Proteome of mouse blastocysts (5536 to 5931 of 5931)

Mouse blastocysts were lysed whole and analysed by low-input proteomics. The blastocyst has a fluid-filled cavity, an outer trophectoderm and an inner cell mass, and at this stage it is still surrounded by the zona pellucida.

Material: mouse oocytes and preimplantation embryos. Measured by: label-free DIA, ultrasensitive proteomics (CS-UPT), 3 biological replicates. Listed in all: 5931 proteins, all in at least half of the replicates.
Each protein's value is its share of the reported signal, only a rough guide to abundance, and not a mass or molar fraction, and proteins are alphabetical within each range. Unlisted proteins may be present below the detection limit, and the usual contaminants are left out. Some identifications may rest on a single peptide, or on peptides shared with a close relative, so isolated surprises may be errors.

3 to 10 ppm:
Abat; Abhd17b; Abi2; Ablim2; Accsl; Adam9; Agfg2; Agr3; Akap13; Alas1; Aldh18a1; Aldh1a2; Alg14; Ammecr1l; Anxa1; Arih2; Arl6; Arl6ip5; Arln; Asap2.
Atad2; Atf2; Atr; Atrip; B4gat1; Bcl7a; Bcs1l; Borcs5; Brpf3; Cadm1; Ccnd3; Ccnl1; Cd1d1; Cd81; Cdc123; Cdca7; Cebpg; Cenps; Cfap20; Chfr.
Cir1; Clvs2; COA4; Coil; Cox7c; Cpap; Crbn; Custos; Cxxc1; Cyct; Cyp3a13; Dazl; Dctn5; Dguok; Dhx32; Dhx40; Dis3l2; Dmxl2; Dsc2; Dst.
Edem2; Eef1a2; Eeig1; Efnb1; Elf2; Emsy; Erich5; Fam13c; Fancd2; Fbxo21; Fchsd1; Fpgt; Fra10ac1; Gamt; Gemin8; Ggnbp2; Gimap5/Gimap3; Glcci1; Golm1; Gpatch1.
Gpr89; Grk6; Grn; H6pd; Hacd2; Hcn4; Heatr5b; Heatr6; Hexd; Hlcs; Hps3; Hrob; Hspa12a; Ints8; Irs4; Itgb3; Izumo1r; Jmjd1c; Kansl3; Katnb1.
Katnbl1; Kbtbd4; Kdm5c; Khnyn; Kirrel1; Klc3; Krtcap2; Lamc2; Limd2; Lims1; Lmbrd2; Lrp6; Lrrc8a; Ltn1; Lyrm2; Lyrm9; Lyst; Madd; Mansc1; Map2k3.
Map7d1; Mctp2; Mettl15; Mfsd14b; Mgat2; Mgat4b; Mgmt; Mpg; Mreg; Mrs2; Mrtfb; Ms4a1; Mt1; Mtfmt; Mtfp1; Mtmr1; Mtmr4; Mttp; Mvk; Ncor1.
Ndrg4; Nectin1; Nek1; Nf1; Nherf4; Nhp2; Nkiras1; Nobox; Nrde2; Nsmce1; Nudt12; Nxt1; Oser1; Ostm1; P01670 (Ig kappa chain V-III region PC 6684); Patl2; Pawr; Pbld2; Pbx2; Pdrg1.
Pex19; Phc2; Phf1; Pi4kb; Plcd3; Plcg2; Plek; Plekhg5; Plk4; Pnpla8; Ppic; Ppp1r9b; Ppt1; Psme1; Q9CYI0 (Protein Njmu-R1); Rab13; Rab3a; Rbfa; Rbm44; Rc3h1.
Ric8a; Ring1; Ripk2; Rmi1; Rnf10; Rnf7; Rras; Rsrc1; Rtf2; Sapcd2; Scrn3; Sdhaf1; Serinc1; Sgk3; Sh2d3c; Shoc1; Ska1; Slc29a3; Slc31a1; Slc38a9.
Slc5a11; Slc7a2; Slc9a3; Smyd5; Snap91; Sox15; Sp1; Stard13; Stard5; Stat1; Suds3; Supt20h; Swi5; Tbc1d20; Tbx20; TCAIM; Tdpoz2; Tdpoz5; Tfcp2l1; Tgif2.
Thap4; Tmcc3; Tmem184c; Tmem62; Tmem70; Tnrc18; Tradd; Trim41; Trmt13; Tsc2; Tsc22d1; Tspan7; Ttf2; Ttn; Tubgcp3; Ubr1; Unc50; Usp3; Vim; Vps28.
Vps37a; Vps37c; Wasf1; Wdr7; Wdr89; Wrap53; Zcchc4; Zfp120; Zfyve26; Znf346; Znf511; Znf609; Zrsr2; Zswim3.

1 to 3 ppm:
Adat2; Aftph; Ap4e1; Ap5z1; Arhgap8; Ark2n; Atg16l2; B4galt3; Bcr; Brdt; Btbd9; Caprin2; Cbll1; Cdc42se2; Cep44; Chek2; Ckap2l; Clstn1; Cnep1r1; Cnih4; Cop1; Cpne8; Cyria; Dcbld2; Dnaaf9; Dph5; Etv6; Fblim1; Fhip1b; Foxred1.
Frs2; Haus2; Hdgfl3; Ice2; Ino80d; Ints2; Isca2; Itga2; Kat2a; Kcnh3; Kif18a; Kmt2b; Llph; Lyn; Mecp2; Med21; Med31; Mef2a/Mef2d/Mef2c; Mettl21A; Midn; Mier2; Mrpl20; Mrps6; Mvb12b; Ncapd3; Nfkb2; Nme7; Notch2; Ntaq1; Otud7b.
P18528 (Ig heavy chain V region 6.96); Pabir2; Palb2; Pcbp3; Pi4ka; Pla2g4a; Ppp1r15b; Pradc1; Recql; Reep3; Rnf138; Rnft1; Rpap2; Rps6ka5; S100a14; Samd1; Saysd1; Sdr9c7; Slc25a38; Slc26a6; Slc6a7; Slf2; Smad4; Smg5; Smim12; Sp3; Sp6; Sra1; Src; Srek1ip1.
Ssna1; St6galnac4; Stard4; Stat2; Stx3; Stxbp5; Taok2; Timm8b; Tmco6; Topors; Traip; Trit1; Tspan31; Tspyl1; Wdr55; Yes1; Znf281; Znf654.

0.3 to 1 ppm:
Atf7; Cdh17; Cntrob; Dlg5; Gata4; Kctd12; Lage3; Lamb2; Leprot; Limd1; Med10; Mocs2; mt-Nd2; Nfx1; Nsd3; Pde1b; Pecam1; Plpp6; Polr3d; Q8BGC1 (UPF0489 protein C5orf22 homolog).
Rad51c; Rgs17; Slc25a40; Slx4; Smcp; Tfap2b/Tfap2e; Tktl1; Ythdf1; Znf668.

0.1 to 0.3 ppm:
Baz2b; Nrxn1; Polg; Ppp1r14b; Slc7a8.